# Tyrosine-free versus complete defined diet with 40% amino acids in whole female Drosophila melanogaster

Adult female Canton-S flies were fed for a week on a chemically defined diet containing 40% of the standard amino acid content, either complete or lacking tyrosine. Whole-body free amino acids and the tyrosine-derived compounds L-DOPA, dopamine and octopamine were then measured. Tyrosine feeds the catecholamine pathway that supplies neurotransmitters and cuticle pigments, and flies can also obtain it by hydroxylating phenylalanine.

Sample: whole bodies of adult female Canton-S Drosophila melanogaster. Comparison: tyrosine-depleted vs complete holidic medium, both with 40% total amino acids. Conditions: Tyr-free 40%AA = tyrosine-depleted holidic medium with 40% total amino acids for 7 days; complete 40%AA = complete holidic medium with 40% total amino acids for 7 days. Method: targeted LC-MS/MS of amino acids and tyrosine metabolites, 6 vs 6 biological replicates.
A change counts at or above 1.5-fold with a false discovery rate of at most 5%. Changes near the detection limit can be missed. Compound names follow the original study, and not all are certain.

Of 24 compounds tested, 2 were higher and 4 lower in “Tyr-free 40%AA” than in “complete 40%AA”.

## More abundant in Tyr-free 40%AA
compound	fold_change	consistent_replicates
Threonine	1.8×	6/6
Lysine	1.6×	6/6

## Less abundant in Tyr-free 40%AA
metabolite	fold_change	consistent_replicates
Levodopa	5.1×	6/6
Tyrosine	4.6×	6/6
Dopamine	3.3×	6/6
Octopamine	2.8×	6/6

Tyrosine and its downstream products L-DOPA, dopamine and octopamine all drop several-fold, showing that dietary tyrosine directly limits this pathway when total amino acids are scarce. Threonine and lysine rise modestly.